## TCDM_06028 – Peptidase S54 rhomboid domain-containing protein, Trypanosoma cruzi

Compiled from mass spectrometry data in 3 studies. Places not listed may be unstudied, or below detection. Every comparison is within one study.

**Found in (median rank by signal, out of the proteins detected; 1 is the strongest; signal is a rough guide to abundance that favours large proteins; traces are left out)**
• cultured cells  #1100 of 3200 (3 studies, 17 to 2000)
• cultured cells  #980 of 1900 (1 study)
• cultured cells (Trypanosoma cruzi with Rattus norvegicus)  #1400 of 3100 (1 study)

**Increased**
• metacyclic trypomastigotes vs epimastigotes, in Trypanosoma cruzi Sylvio X10 metacyclic trypomastigotes purified from culture vs Trypanosoma cruzi Sylvio X10 epimastigotes from axenic culture: 1.9-fold (n=4)
• amastigotes vs epimastigotes, in Trypanosoma cruzi Sylvio X10 amastigotes purified from infected H9-C2 cardiomyocyte cultures vs Trypanosoma cruzi Sylvio X10 epimastigotes from axenic culture: 1.7-fold (n=4)
• cell-derived trypomastigotes vs epimastigotes, in Trypanosoma cruzi Sylvio X10 cell culture-derived trypomastigotes from infected H9-C2 cardiomyocyte cultures vs Trypanosoma cruzi Sylvio X10 epimastigotes from axenic culture: 1.7-fold (n=4)